# apt Adenine phosphoribosyltransferase in Streptomyces coelicolor [P52561]

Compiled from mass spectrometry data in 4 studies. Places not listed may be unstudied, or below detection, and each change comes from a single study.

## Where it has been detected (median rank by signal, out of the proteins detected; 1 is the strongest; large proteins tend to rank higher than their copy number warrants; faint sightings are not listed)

• cultured cells  #860 of 1800 (4 studies, 610 to 1200)

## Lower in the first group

• Streptomyces coelicolor colonies grown on SFM agar | strain 2H1I vs wild type | 3.2x (n=3)
• Streptomyces coelicolor colonies grown on SFM agar | strain 9H1A vs wild type | 3.5x (n=3)